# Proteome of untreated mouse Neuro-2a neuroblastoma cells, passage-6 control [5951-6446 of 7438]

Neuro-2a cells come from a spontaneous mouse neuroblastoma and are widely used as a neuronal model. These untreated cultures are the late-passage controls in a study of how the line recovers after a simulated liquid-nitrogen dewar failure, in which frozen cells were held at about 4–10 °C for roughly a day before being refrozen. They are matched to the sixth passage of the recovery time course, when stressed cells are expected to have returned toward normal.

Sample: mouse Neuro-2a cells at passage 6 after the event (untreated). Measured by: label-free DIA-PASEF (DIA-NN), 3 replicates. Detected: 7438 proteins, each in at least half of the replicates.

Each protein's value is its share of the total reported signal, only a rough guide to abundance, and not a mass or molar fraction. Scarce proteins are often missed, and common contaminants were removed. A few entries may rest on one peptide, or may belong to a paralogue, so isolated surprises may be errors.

Dip2c: 13 ppm; Rad54l2: 13 ppm; Nt5c2: 13 ppm; Commd6: 13 ppm; Uprt: 13 ppm; Ifitm3: 13 ppm; Tk1: 13 ppm; Calcoco1: 13 ppm; Asxl2: 13 ppm; Tbc1d22a: 13 ppm.
Med27: 13 ppm; Ttc3: 13 ppm; Haus5: 13 ppm; Tbc1d9b: 13 ppm; Ppip5k2: 13 ppm; Tmeff1: 13 ppm; Marf1: 13 ppm; Pomt2: 13 ppm; Crbn: 13 ppm; Kntc1: 13 ppm.
Firrm: 13 ppm; Ube4a: 13 ppm; Gpr137b: 13 ppm; Ino80e: 13 ppm; Sarm1: 13 ppm; Nfyb: 13 ppm; Antxr2: 13 ppm; Prkab2: 13 ppm; Gnas: 13 ppm; Mroh1: 13 ppm.
Slc25a30: 13 ppm; Gtf2a1: 13 ppm, seen in 2 of 3; Sass6: 13 ppm; Ctla2b: 13 ppm; Nxf7: 13 ppm; B4galnt1: 13 ppm; Akt1: 13 ppm; Znhit2: 13 ppm; Apbb2: 13 ppm; Usp28: 13 ppm.
Pkm: 13 ppm, seen in 2 of 3; Zfp362: 13 ppm; Zfp120/Znf431: 13 ppm; Rab13: 13 ppm; Arih2: 13 ppm; Nfkb2: 13 ppm; Papola: 13 ppm; Herpud2: 13 ppm; Slc25a40: 13 ppm; Nadk: 13 ppm.
Gsdme: 13 ppm; Sox4: 13 ppm; Ipo8: 13 ppm; Nlrp4a: 13 ppm, seen in 2 of 3; Sbf1: 13 ppm; Crtc1: 13 ppm; Rc3h2: 13 ppm; Nol4l: 13 ppm; Pias4: 13 ppm; Pxk: 13 ppm.
Stox2: 13 ppm; Esco1: 13 ppm; Znf131: 13 ppm; Mllt6: 13 ppm; Rgs10: 13 ppm; Znf609: 13 ppm; Eef1akmt4/Eef1akmt4-Ece2: 13 ppm; Prdm10: 13 ppm; Ubl3: 13 ppm; Amdhd2: 13 ppm.
Tut7: 13 ppm; Camk4: 13 ppm; Tle5: 13 ppm; Rundc1: 13 ppm; Smn1: 13 ppm; Ddx25: 13 ppm; Mzt2: 13 ppm; Nek1: 13 ppm; Bora: 13 ppm; Asap2: 13 ppm.
Stard3nl: 13 ppm; Rnf169: 13 ppm; Cxadr: 13 ppm; Dennd4a: 13 ppm; Naalad2: 13 ppm; Ptgir: 13 ppm; Ints6l: 13 ppm; Arhgap18: 13 ppm; Dop1a: 13 ppm; Crtc3: 13 ppm.
Foxp4: 12 ppm; Cplx2: 12 ppm; Llgl2: 12 ppm; Kdm4b: 12 ppm; Txndc16: 12 ppm; Dcun1d3: 12 ppm; Ppp1r11: 12 ppm; D630003M21Rik: 12 ppm, seen in 2 of 3; Ttc5: 12 ppm; Parp10: 12 ppm.
Cep85: 12 ppm; Wdr7: 12 ppm; Hspa12b: 12 ppm; Mthfs: 12 ppm; Dst: 12 ppm; Srgap3: 12 ppm; Snapc2: 12 ppm; Slc8a1: 12 ppm; Pkmyt1: 12 ppm; Tmem129: 12 ppm.
Osgep: 12 ppm; Pcyt2: 12 ppm; Skil: 12 ppm; C2cd2: 12 ppm; Eef2k: 12 ppm; Xpo4: 12 ppm; Ccdc71l: 12 ppm; Cmbl: 12 ppm; Trio: 12 ppm; Arhgef12: 12 ppm.
Pgm3: 12 ppm; Slc8a2: 12 ppm; Vps8: 12 ppm; Ccdc66: 12 ppm; Tmem131l: 12 ppm; Fam193b: 12 ppm; Srrm4: 12 ppm; Mef2a/Mef2c: 12 ppm; Cavin1: 12 ppm; Abr: 12 ppm.
Zbtb20: 12 ppm; Q3UUX7 (Uncharacterized protein C4orf46 homolog): 12 ppm, seen in 2 of 3; Inpp1: 12 ppm; Znf423: 12 ppm; Tent2: 12 ppm; Pias1: 12 ppm; Rbx1: 12 ppm; Rrp36: 12 ppm; Glt8d2: 12 ppm; Eml3: 12 ppm.
Mpnd: 12 ppm; Nherf2: 12 ppm; Prickle2: 12 ppm; Kmt5c: 12 ppm; Wdr20: 12 ppm; Lipa: 12 ppm; Fbxl15: 12 ppm; Frmd5: 12 ppm; Cyfip2: 12 ppm; Hook1: 12 ppm.
Rbck1: 12 ppm; Gng3: 12 ppm; Gen1: 12 ppm; Snx17: 12 ppm; Tshz2: 12 ppm; Tk2: 12 ppm; Znf568: 12 ppm; Rin1: 12 ppm; Alg3: 12 ppm; Prorsd1: 12 ppm.
Ag2: 12 ppm; Stat6: 12 ppm; Nxpe3: 12 ppm; Ddx55: 12 ppm; Rpap1: 12 ppm; Coq10b: 12 ppm; E2f5: 12 ppm; Tmem175: 12 ppm; Lix1: 12 ppm; Scaper: 12 ppm.
Chid1: 12 ppm; Get1: 12 ppm; Ankrd52: 12 ppm; Caskin2: 12 ppm; Znf740: 12 ppm; Trim16: 12 ppm; Dhtkd1: 12 ppm; Fhod1: 12 ppm; Slit2/Slit1: 12 ppm; Olfml3: 12 ppm.
Nqo1: 12 ppm; Fam13c: 12 ppm; Synpo2: 12 ppm; Cchcr1: 12 ppm; Nasp: 12 ppm; Naa16: 12 ppm; Skic3: 12 ppm; Cd1d1: 12 ppm; Cramp1: 12 ppm; Katnb1: 12 ppm, seen in 2 of 3.
Eps15l1: 12 ppm; Poc1a: 12 ppm; Peds1: 12 ppm; Nr2c2ap: 12 ppm, seen in 2 of 3; H2-D1: 12 ppm; Rusf1: 12 ppm; Rnf6: 12 ppm; Slc35a5: 12 ppm, seen in 2 of 3; Slc30a6: 12 ppm; Psd: 12 ppm.
Spindoc: 12 ppm; Casd1: 12 ppm; Sppl2b: 12 ppm; Lrch2: 12 ppm; Scn3b: 12 ppm; Ppp2cb: 12 ppm; Nfil3: 12 ppm; Proser1: 12 ppm; Dcaf5: 12 ppm; Mgat5: 12 ppm.
N4bp3: 12 ppm; Tatdn2: 12 ppm; Fyco1: 12 ppm; Ints8: 12 ppm; Ppp1r13l: 12 ppm; BC004004: 12 ppm, seen in 2 of 3; Gan: 12 ppm; Sbno2/Sbno1: 12 ppm; Gsto1: 12 ppm; Htt: 12 ppm.
Ddx11: 12 ppm, seen in 2 of 3; Dnah3: 12 ppm, seen in 2 of 3; Atg4b: 12 ppm; Nanos1: 12 ppm; Dmwd: 12 ppm, seen in 2 of 3; Cbs: 12 ppm; Nr2f6: 12 ppm; Tdp1: 12 ppm; Grb14: 12 ppm; Smg5: 12 ppm.
Prkca: 12 ppm; Dnal4: 12 ppm; Lipt1: 12 ppm; Tinf2: 12 ppm; Mrpl35: 12 ppm; Rnf41: 12 ppm; Jmy: 12 ppm; Dna2: 12 ppm; Sh3gl3: 12 ppm; Gatad2a: 12 ppm.
Cep89: 12 ppm; Baz1a: 11 ppm; Mlst8: 11 ppm; Peli1: 11 ppm; Rbsn: 11 ppm; Sh2d3c: 11 ppm; Znf276: 11 ppm; Scn4a/Scn9a/Scn3a/…: 11 ppm; Bcl2l2: 11 ppm; Cbarp: 11 ppm, seen in 2 of 3.
Dera: 11 ppm; Vti1b: 11 ppm; Sobp: 11 ppm; Apba3: 11 ppm; Ccdc77: 11 ppm; Ctif: 11 ppm; Tmod1: 11 ppm; Mri1: 11 ppm; Slc17a5: 11 ppm; Hirip3: 11 ppm.
Bdp1: 11 ppm; Mapk7: 11 ppm; Ccsap: 11 ppm; Dgcr2: 11 ppm; Yipf1: 11 ppm; Bicra: 11 ppm; Dennd1a: 11 ppm; Prpf40b: 11 ppm; Nudt2: 11 ppm; Bfar: 11 ppm.
Fgd6: 11 ppm; Ttc21b: 11 ppm; Cacnb1: 11 ppm; Rtl1: 11 ppm; Obi1: 11 ppm; Zmym3: 11 ppm; Gtf2h5: 11 ppm; Cdkn2d: 11 ppm, seen in 2 of 3; Smdt1: 11 ppm; Sft2d2: 11 ppm.
Tmem115: 11 ppm; Mier2: 11 ppm; Slc31a1: 11 ppm; Dnajc24: 11 ppm; Gas8: 11 ppm; Znf768: 11 ppm; Uevld: 11 ppm; Rnf220: 11 ppm; Nrf1: 11 ppm; Wdr4: 11 ppm.
Spg11: 11 ppm; Dip2a: 11 ppm; Pomgnt1: 11 ppm; Tmem254: 11 ppm; Gabpb1: 11 ppm; Nqo2: 11 ppm; Med6: 11 ppm; Iqce: 11 ppm; Map4k5: 11 ppm; Hdac5: 11 ppm.
Pggt1b: 11 ppm; Slf2: 11 ppm; Cep290: 11 ppm; Taf4b: 11 ppm; Mrpl51: 11 ppm; Asxl1: 11 ppm; Nr3c1: 11 ppm; Mcph1: 11 ppm; Nfat5: 11 ppm, seen in 2 of 3; Arfgef3: 11 ppm.
Sh2b2: 11 ppm; Grm1: 11 ppm; Gemin6: 11 ppm; Cog6: 11 ppm; Nlrx1: 11 ppm; Josd1: 11 ppm; Mtbp: 11 ppm; Zfp334: 11 ppm; Cop1: 11 ppm; Naa40: 11 ppm.
Phip: 11 ppm, seen in 2 of 3; Lpp: 11 ppm; Dnah8: 11 ppm; Gid4: 11 ppm; Nrp1: 11 ppm; 2900026A02Rik: 11 ppm; Spry2: 11 ppm; Dtnbp1: 11 ppm; Trim41: 11 ppm; Dock10: 11 ppm.
Cep83: 11 ppm; Cgas: 11 ppm, seen in 2 of 3; Hltf: 11 ppm; Tbc1d20: 11 ppm; Grk3/Grk2: 11 ppm; Chd6: 11 ppm; Apbb1ip: 11 ppm; Angptl2: 11 ppm; Glcci1: 11 ppm; Garre1: 11 ppm.
Glmn: 11 ppm; Itgb4: 11 ppm; Plekhm3: 11 ppm; Ntan1: 11 ppm; Akr1e2: 11 ppm; Slc44a1: 11 ppm; Zkscan3: 11 ppm; Alms1: 11 ppm; Gm773: 11 ppm; Crabp1: 11 ppm.
Faim: 11 ppm; Ttl: 11 ppm; Haus8: 11 ppm; Ankzf1: 11 ppm; Stard5: 11 ppm; Dlg2: 11 ppm; Ptpn9: 11 ppm; Bcl9l: 11 ppm; Pikfyve: 11 ppm; Ppp1r35: 11 ppm.
Rbms2: 11 ppm; Zfp2/ZNF418: 11 ppm; S100pbp: 11 ppm; Edrf1: 11 ppm; St6gal1: 11 ppm; Abca2: 11 ppm; 4933434E20Rik: 11 ppm; Strn3: 11 ppm; Tmem198b: 11 ppm; Vkorc1l1: 11 ppm.
Tfpt: 11 ppm; Ptpn13: 11 ppm; Vamp2: 11 ppm; Znf496: 11 ppm, seen in 2 of 3; Katna1: 11 ppm; Wdr73: 11 ppm; Gtpbp3: 11 ppm; Hhex: 11 ppm; Hddc3: 11 ppm; Mtg2: 11 ppm.
Zfand2b: 11 ppm; Olfm1: 11 ppm; Clcn2: 11 ppm; Bscl2: 11 ppm; Slc25a51: 11 ppm; Cep76: 11 ppm; Hyls1: 11 ppm; Pak6: 11 ppm; Ube2t: 11 ppm; Igtp: 11 ppm.
Enc1: 11 ppm; Dusp11: 11 ppm; Mkln1: 11 ppm; Brpf3: 11 ppm; Ercc4: 11 ppm; Zfand1: 11 ppm; Med9: 11 ppm; Tbc1d1: 11 ppm; Sh3bp5l: 11 ppm; Mysm1: 10 ppm.
Sfxn2: 10 ppm; Dnajc30: 10 ppm; Znf12: 10 ppm; Prps2: 10 ppm; Thap4: 10 ppm; Wdr54: 10 ppm; Nav3: 10 ppm; Zbtb1: 10 ppm; 5031439G07Rik: 10 ppm; Ankrd40: 10 ppm.
Ablim1: 10 ppm; Efr3b: 10 ppm; Magea2: 10 ppm; Fat1: 10 ppm, seen in 2 of 3; Pms1: 10 ppm; Mettl1: 10 ppm; Atxn2: 10 ppm; Ptrhd1: 10 ppm; Acd: 10 ppm; Akt2: 10 ppm.
Ogg1: 10 ppm; Nkapd1: 10 ppm; Zfp91: 10 ppm; Tada2b: 10 ppm; Gpatch2: 10 ppm; Pald1: 10 ppm; Ercc2: 10 ppm; Inpp5b: 10 ppm; Map4k1: 10 ppm; Pank4: 10 ppm.
Ss18l1: 10 ppm; Mettl17: 10 ppm; Gmppa: 10 ppm; Icmt: 10 ppm; Pcif1: 10 ppm; Rab30: 10 ppm; Man2a2: 10 ppm; Tmcc2: 10 ppm; Tmc8: 10 ppm; Mapk12: 10 ppm.
Psmg3: 10 ppm; Sox9: 10 ppm; Egln1: 10 ppm; Topbp1: 10 ppm; Tti2: 10 ppm; Dennd5b: 10 ppm; Gna12: 10 ppm; Lage3: 10 ppm; Atrn: 10 ppm; Zfhx2: 10 ppm.
Uhrf1bp1: 10 ppm; Tbce: 10 ppm; C2cd5: 10 ppm; Anks1a: 10 ppm; Cyb5r2: 10 ppm; Gtpbp2: 10 ppm; Engase: 10 ppm; Ccdc69: 10 ppm; Vcpip1: 10 ppm; Cdc7: 10 ppm.
Zfp948: 10 ppm; Nrdc: 10 ppm; Ankib1: 10 ppm; Nrn1: 10 ppm; St3gal2: 10 ppm; Mrnip: 10 ppm; Nudt1: 10 ppm; Apobec3: 9.9 ppm, seen in 2 of 3; Cenatac: 9.9 ppm; Col14a1: 9.9 ppm, seen in 2 of 3.
Susd2: 9.9 ppm; Mcm8: 9.9 ppm; Cdc37l1: 9.9 ppm; Scly: 9.9 ppm; Exo1: 9.9 ppm; Arsk: 9.9 ppm, seen in 2 of 3; Dnaaf2: 9.9 ppm; Tmem168: 9.9 ppm; Ggps1: 9.9 ppm; Cbfa2t3: 9.9 ppm.
Amn1: 9.9 ppm; Slc35g2: 9.9 ppm; Fahd2a: 9.9 ppm; Tapbpl: 9.8 ppm, seen in 2 of 3; Dtx3: 9.8 ppm; Fgd1: 9.8 ppm; Dcbld2: 9.8 ppm; Wdr13: 9.8 ppm; Scrt2/Scrt1: 9.8 ppm; Med13: 9.8 ppm.
Eps15: 9.8 ppm; Xxylt1: 9.8 ppm; Ift25: 9.8 ppm; Eapp: 9.8 ppm; Map2k3: 9.8 ppm; Tusc2: 9.8 ppm, seen in 2 of 3.